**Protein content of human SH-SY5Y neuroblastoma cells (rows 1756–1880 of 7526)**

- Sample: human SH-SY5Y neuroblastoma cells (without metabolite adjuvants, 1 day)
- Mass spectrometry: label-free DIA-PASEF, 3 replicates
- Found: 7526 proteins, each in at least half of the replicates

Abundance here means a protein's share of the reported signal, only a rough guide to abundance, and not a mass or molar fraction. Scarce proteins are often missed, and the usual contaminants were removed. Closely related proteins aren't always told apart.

{"Rank": 1756, "Gene": "WDR46", "Protein": "WD repeat-containing protein 46", "Abundance (ppm)": 85}
{"Rank": 1757, "Gene": "HSPA2", "Protein": "Heat shock-related 70 kDa protein 2", "Abundance (ppm)": 85}
{"Rank": 1758, "Gene": "EMC3", "Protein": "ER membrane protein complex subunit 3", "Abundance (ppm)": 85}
{"Rank": 1759, "Gene": "PNPT1", "Protein": "Polyribonucleotide nucleotidyltransferase 1, mitochondrial", "Abundance (ppm)": 85}
{"Rank": 1760, "Gene": "TBCD", "Protein": "Tubulin-specific chaperone D", "Abundance (ppm)": 85}
{"Rank": 1761, "Gene": "CD63", "Protein": "CD63 antigen", "Abundance (ppm)": 85}
{"Rank": 1762, "Gene": "ATP13A1", "Protein": "Endoplasmic reticulum transmembrane helix translocase", "Abundance (ppm)": 85}
{"Rank": 1763, "Gene": "CHAMP1", "Protein": "Chromosome alignment-maintaining phosphoprotein 1", "Abundance (ppm)": 85}
{"Rank": 1764, "Gene": "KYAT3", "Protein": "Kynurenine--oxoglutarate transaminase 3", "Abundance (ppm)": 85}
{"Rank": 1765, "Gene": "PACS1", "Protein": "Phosphofurin acidic cluster sorting protein 1", "Abundance (ppm)": 85}
{"Rank": 1766, "Gene": "HGS", "Protein": "Hepatocyte growth factor-regulated tyrosine kinase substrate", "Abundance (ppm)": 84}
{"Rank": 1767, "Gene": "SMC2", "Protein": "Structural maintenance of chromosomes protein 2", "Abundance (ppm)": 84}
{"Rank": 1768, "Gene": "PDXP", "Protein": "Chronophin", "Abundance (ppm)": 84}
{"Rank": 1769, "Gene": "NDUFA11", "Protein": "NADH dehydrogenase [ubiquinone] 1 alpha subcomplex subunit 11", "Abundance (ppm)": 84}
{"Rank": 1770, "Gene": "THYN1", "Protein": "Thymocyte nuclear protein 1", "Abundance (ppm)": 84}
{"Rank": 1771, "Gene": "IVD", "Protein": "Isovaleryl-CoA dehydrogenase, mitochondrial", "Abundance (ppm)": 84}
{"Rank": 1772, "Gene": "TFAP2B", "Protein": "Transcription factor AP-2-beta", "Abundance (ppm)": 84}
{"Rank": 1773, "Gene": "USP10", "Protein": "Ubiquitin carboxyl-terminal hydrolase 10", "Abundance (ppm)": 84}
{"Rank": 1774, "Gene": "RAP1B", "Protein": "Ras-related protein Rap-1b", "Abundance (ppm)": 84}
{"Rank": 1775, "Gene": "MYO1C", "Protein": "Unconventional myosin-Ic", "Abundance (ppm)": 84}
{"Rank": 1776, "Gene": "AQR", "Protein": "RNA helicase aquarius", "Abundance (ppm)": 84}
{"Rank": 1777, "Gene": "KDSR", "Protein": "3-ketodihydrosphingosine reductase", "Abundance (ppm)": 84}
{"Rank": 1778, "Gene": "IMP3", "Protein": "U3 small nucleolar ribonucleoprotein protein IMP3", "Abundance (ppm)": 84}
{"Rank": 1779, "Gene": "GSTT2B", "Protein": "Glutathione S-transferase theta-2B", "Abundance (ppm)": 83}
{"Rank": 1780, "Gene": "TUBG1", "Protein": "Tubulin gamma-1 chain", "Abundance (ppm)": 83}
{"Rank": 1781, "Gene": "CD276", "Protein": "CD276 antigen", "Abundance (ppm)": 83}
{"Rank": 1782, "Gene": "RBFOX3", "Protein": "RNA binding protein fox-1 homolog 3", "Abundance (ppm)": 83}
{"Rank": 1783, "Gene": "NPLOC4", "Protein": "Nuclear protein localization protein 4 homolog", "Abundance (ppm)": 83}
{"Rank": 1784, "Gene": "DHCR24", "Protein": "Delta(24)-sterol reductase", "Abundance (ppm)": 83}
{"Rank": 1785, "Gene": "RAB2B", "Protein": "Ras-related protein Rab-2B", "Abundance (ppm)": 83}
{"Rank": 1786, "Gene": "CIAPIN1", "Protein": "Anamorsin", "Abundance (ppm)": 83}
{"Rank": 1787, "Gene": "ABCD3", "Protein": "ATP-binding cassette sub-family D member 3", "Abundance (ppm)": 83}
{"Rank": 1788, "Gene": "FAHD1", "Protein": "Oxaloacetate tautomerase FAHD1, mitochondrial", "Abundance (ppm)": 83}
{"Rank": 1789, "Gene": "SUCLA2", "Protein": "Succinate--CoA ligase [ADP-forming] subunit beta, mitochondrial", "Abundance (ppm)": 83}
{"Rank": 1790, "Gene": "RRM2B", "Protein": "Ribonucleoside-diphosphate reductase subunit M2 B", "Abundance (ppm)": 83}
{"Rank": 1791, "Gene": "MRPL43", "Protein": "Large ribosomal subunit protein mL43", "Abundance (ppm)": 83}
{"Rank": 1792, "Gene": "BUD31", "Protein": "Protein BUD31 homolog", "Abundance (ppm)": 83}
{"Rank": 1793, "Gene": "ATP6V0D1", "Protein": "V-type proton ATPase subunit d 1", "Abundance (ppm)": 83}
{"Rank": 1794, "Gene": "RAB8A", "Protein": "Ras-related protein Rab-8A", "Abundance (ppm)": 83}
{"Rank": 1795, "Gene": "OGT", "Protein": "UDP-N-acetylglucosamine--peptide N-acetylglucosaminyltransferase 110 kDa subunit", "Abundance (ppm)": 83}
{"Rank": 1796, "Gene": "YTHDC1", "Protein": "YTH domain-containing protein 1", "Abundance (ppm)": 83}
{"Rank": 1797, "Gene": "SIN3A", "Protein": "Paired amphipathic helix protein Sin3a", "Abundance (ppm)": 82}
{"Rank": 1798, "Gene": "PUS7", "Protein": "Pseudouridylate synthase 7 homolog", "Abundance (ppm)": 82}
{"Rank": 1799, "Gene": "DNPEP", "Protein": "Aspartyl aminopeptidase", "Abundance (ppm)": 82}
{"Rank": 1800, "Gene": "RNF2", "Protein": "E3 ubiquitin-protein ligase RING2", "Abundance (ppm)": 82}
{"Rank": 1801, "Gene": "CFAP20", "Protein": "Cilia- and flagella-associated protein 20", "Abundance (ppm)": 82}
{"Rank": 1802, "Gene": "RAMAC", "Protein": "RNA guanine-N7 methyltransferase activating subunit", "Abundance (ppm)": 82}
{"Rank": 1803, "Gene": "TM9SF2", "Protein": "Transmembrane 9 superfamily member 2", "Abundance (ppm)": 82}
{"Rank": 1804, "Gene": "PCK2", "Protein": "Phosphoenolpyruvate carboxykinase [GTP], mitochondrial", "Abundance (ppm)": 82}
{"Rank": 1805, "Gene": "NAE1", "Protein": "NEDD8-activating enzyme E1 regulatory subunit", "Abundance (ppm)": 82}
{"Rank": 1806, "Gene": "MARK2", "Protein": "Serine/threonine-protein kinase MARK2", "Abundance (ppm)": 82}
{"Rank": 1807, "Gene": "SNRPGP15", "Protein": "Putative small nuclear ribonucleoprotein G-like protein 15", "Abundance (ppm)": 82}
{"Rank": 1808, "Gene": "SDF2L1", "Protein": "Stromal cell-derived factor 2-like protein 1", "Abundance (ppm)": 82}
{"Rank": 1809, "Gene": "GALNT2", "Protein": "Polypeptide N-acetylgalactosaminyltransferase 2", "Abundance (ppm)": 82}
{"Rank": 1810, "Gene": "MAPK1", "Protein": "Mitogen-activated protein kinase 1", "Abundance (ppm)": 82}
{"Rank": 1811, "Gene": "SMCHD1", "Protein": "Structural maintenance of chromosomes flexible hinge domain-containing protein 1", "Abundance (ppm)": 82}
{"Rank": 1812, "Gene": "CNTFR", "Protein": "Ciliary neurotrophic factor receptor subunit alpha", "Abundance (ppm)": 82}
{"Rank": 1813, "Gene": "DDX52", "Protein": "Probable ATP-dependent RNA helicase DDX52", "Abundance (ppm)": 82}
{"Rank": 1814, "Gene": "AP2A1", "Protein": "AP-2 complex subunit alpha-1", "Abundance (ppm)": 81}
{"Rank": 1815, "Gene": "DCPS", "Protein": "m7GpppX diphosphatase", "Abundance (ppm)": 81}
{"Rank": 1816, "Gene": "POLR2H", "Protein": "DNA-directed RNA polymerases I, II, and III subunit RPABC3", "Abundance (ppm)": 81}
{"Rank": 1817, "Gene": "BMS1", "Protein": "Ribosome biogenesis protein BMS1 homolog", "Abundance (ppm)": 81}
{"Rank": 1818, "Gene": "GOT1", "Protein": "Aspartate aminotransferase, cytoplasmic", "Abundance (ppm)": 81}
{"Rank": 1819, "Gene": "RAB39A", "Protein": "Ras-related protein Rab-39A", "Abundance (ppm)": 81}
{"Rank": 1820, "Gene": "COX20", "Protein": "Cytochrome c oxidase assembly protein COX20, mitochondrial", "Abundance (ppm)": 81}
{"Rank": 1821, "Gene": "POLR2L", "Protein": "DNA-directed RNA polymerases I, II, and III subunit RPABC5", "Abundance (ppm)": 81}
{"Rank": 1822, "Gene": "NOVA2", "Protein": "RNA-binding protein Nova-2", "Abundance (ppm)": 81}
{"Rank": 1823, "Gene": "NRAS", "Protein": "GTPase NRas", "Abundance (ppm)": 81}
{"Rank": 1824, "Gene": "MRPS15", "Protein": "Small ribosomal subunit protein uS15m", "Abundance (ppm)": 81}
{"Rank": 1825, "Gene": "UFC1", "Protein": "Ubiquitin-fold modifier-conjugating enzyme 1", "Abundance (ppm)": 81}
{"Rank": 1826, "Gene": "UGDH", "Protein": "UDP-glucose 6-dehydrogenase", "Abundance (ppm)": 81}
{"Rank": 1827, "Gene": "SARS1", "Protein": "Serine--tRNA ligase, cytoplasmic", "Abundance (ppm)": 81}
{"Rank": 1828, "Gene": "SARM1", "Protein": "NAD(+) hydrolase SARM1", "Abundance (ppm)": 81}
{"Rank": 1829, "Gene": "P4HA2", "Protein": "Prolyl 4-hydroxylase subunit alpha-2", "Abundance (ppm)": 81}
{"Rank": 1830, "Gene": "PYM1", "Protein": "Partner of Y14 and mago", "Abundance (ppm)": 81}
{"Rank": 1831, "Gene": "PPIE", "Protein": "Peptidyl-prolyl cis-trans isomerase E", "Abundance (ppm)": 81}
{"Rank": 1832, "Gene": "PTGES2", "Protein": "Prostaglandin E synthase 2", "Abundance (ppm)": 81}
{"Rank": 1833, "Gene": "MRE11", "Protein": "Double-strand break repair protein MRE11", "Abundance (ppm)": 81}
{"Rank": 1834, "Gene": "LYN", "Protein": "Tyrosine-protein kinase Lyn", "Abundance (ppm)": 81}
{"Rank": 1835, "Gene": "YME1L1", "Protein": "ATP-dependent zinc metalloprotease YME1L1", "Abundance (ppm)": 81}
{"Rank": 1836, "Gene": "PPM1B", "Protein": "Protein phosphatase 1B", "Abundance (ppm)": 81}
{"Rank": 1837, "Gene": "RAB32", "Protein": "Ras-related protein Rab-32", "Abundance (ppm)": 81}
{"Rank": 1838, "Gene": "MAP1A", "Protein": "Microtubule-associated protein 1A", "Abundance (ppm)": 81}
{"Rank": 1839, "Gene": "TARS2", "Protein": "Threonine--tRNA ligase, mitochondrial", "Abundance (ppm)": 81}
{"Rank": 1840, "Gene": "UQCRFS1", "Protein": "Cytochrome b-c1 complex subunit Rieske, mitochondrial", "Abundance (ppm)": 81}
{"Rank": 1841, "Gene": "MSN", "Protein": "Moesin", "Abundance (ppm)": 81}
{"Rank": 1842, "Gene": "TACO1", "Protein": "Translational activator of cytochrome c oxidase 1", "Abundance (ppm)": 81}
{"Rank": 1843, "Gene": "BRD3", "Protein": "Bromodomain-containing protein 3", "Abundance (ppm)": 81}
{"Rank": 1844, "Gene": "PTK7", "Protein": "Inactive tyrosine-protein kinase 7", "Abundance (ppm)": 80}
{"Rank": 1845, "Gene": "EPB41", "Protein": "Protein 4.1", "Abundance (ppm)": 80}
{"Rank": 1846, "Gene": "KGD4", "Protein": "Alpha-ketoglutarate dehydrogenase component 4", "Abundance (ppm)": 80}
{"Rank": 1847, "Gene": "DFFA", "Protein": "DNA fragmentation factor subunit alpha", "Abundance (ppm)": 80}
{"Rank": 1848, "Gene": "BCAT2", "Protein": "Branched-chain-amino-acid aminotransferase, mitochondrial", "Abundance (ppm)": 80}
{"Rank": 1849, "Gene": "PAK1IP1", "Protein": "p21-activated protein kinase-interacting protein 1", "Abundance (ppm)": 80}
{"Rank": 1850, "Gene": "RCL1", "Protein": "RNA 3'-terminal phosphate cyclase-like protein", "Abundance (ppm)": 80}
{"Rank": 1851, "Gene": "NRCAM", "Protein": "Neuronal cell adhesion molecule", "Abundance (ppm)": 80}
{"Rank": 1852, "Gene": "XRCC1", "Protein": "DNA repair protein XRCC1", "Abundance (ppm)": 80}
{"Rank": 1853, "Gene": "PHC2", "Protein": "Polyhomeotic-like protein 2", "Abundance (ppm)": 80}
{"Rank": 1854, "Gene": "ATXN2L", "Protein": "Ataxin-2-like protein", "Abundance (ppm)": 80}
{"Rank": 1855, "Gene": "DNM2", "Protein": "Dynamin-2", "Abundance (ppm)": 80}
{"Rank": 1856, "Gene": "RTL1", "Protein": "Retrotransposon-like protein 1", "Abundance (ppm)": 80}
{"Rank": 1857, "Gene": "NUP37", "Protein": "Nucleoporin Nup37", "Abundance (ppm)": 80}
{"Rank": 1858, "Gene": "POLR2B", "Protein": "DNA-directed RNA polymerase II subunit RPB2", "Abundance (ppm)": 80}
{"Rank": 1859, "Gene": "LAS1L", "Protein": "Ribosomal biogenesis protein LAS1L", "Abundance (ppm)": 80}
{"Rank": 1860, "Gene": "EPDR1", "Protein": "Mammalian ependymin-related protein 1", "Abundance (ppm)": 80}
{"Rank": 1861, "Gene": "CTNNB1", "Protein": "Catenin beta-1", "Abundance (ppm)": 80}
{"Rank": 1862, "Gene": "DYNC1I2", "Protein": "Cytoplasmic dynein 1 intermediate chain 2", "Abundance (ppm)": 80}
{"Rank": 1863, "Gene": "PFDN4", "Protein": "Prefoldin subunit 4", "Abundance (ppm)": 80}
{"Rank": 1864, "Gene": "NUP153", "Protein": "Nuclear pore complex protein Nup153", "Abundance (ppm)": 79}
{"Rank": 1865, "Gene": "NDUFB7", "Protein": "NADH dehydrogenase [ubiquinone] 1 beta subcomplex subunit 7", "Abundance (ppm)": 79}
{"Rank": 1866, "Gene": "SNX1", "Protein": "Sorting nexin-1", "Abundance (ppm)": 79}
{"Rank": 1867, "Gene": "NOL11", "Protein": "Nucleolar protein 11", "Abundance (ppm)": 79}
{"Rank": 1868, "Gene": "MAK16", "Protein": "Protein MAK16 homolog", "Abundance (ppm)": 79}
{"Rank": 1869, "Gene": "CSTF3", "Protein": "Cleavage stimulation factor subunit 3", "Abundance (ppm)": 79}
{"Rank": 1870, "Gene": "TMX2", "Protein": "Thioredoxin-related transmembrane protein 2", "Abundance (ppm)": 79}
{"Rank": 1871, "Gene": "CDK11B", "Protein": "Cyclin-dependent kinase 11B", "Abundance (ppm)": 79}
{"Rank": 1872, "Gene": "PPP4C", "Protein": "Serine/threonine-protein phosphatase 4 catalytic subunit", "Abundance (ppm)": 79}
{"Rank": 1873, "Gene": "STAT1", "Protein": "Signal transducer and activator of transcription 1-alpha/beta", "Abundance (ppm)": 79}
{"Rank": 1874, "Gene": "AP1G1", "Protein": "AP-1 complex subunit gamma-1", "Abundance (ppm)": 79}
{"Rank": 1875, "Gene": "RCOR1", "Protein": "REST corepressor 1", "Abundance (ppm)": 79}
{"Rank": 1876, "Gene": "DHFR", "Protein": "Dihydrofolate reductase", "Abundance (ppm)": 79}
{"Rank": 1877, "Gene": "HPCAL1", "Protein": "Hippocalcin-like protein 1", "Abundance (ppm)": 79}
{"Rank": 1878, "Gene": "AASDHPPT", "Protein": "L-aminoadipate-semialdehyde dehydrogenase-phosphopantetheinyl transferase", "Abundance (ppm)": 79}
{"Rank": 1879, "Gene": "PSPH", "Protein": "Phosphoserine phosphatase", "Abundance (ppm)": 79}
{"Rank": 1880, "Gene": "PTPN11", "Protein": "Tyrosine-protein phosphatase non-receptor type 11", "Abundance (ppm)": 79}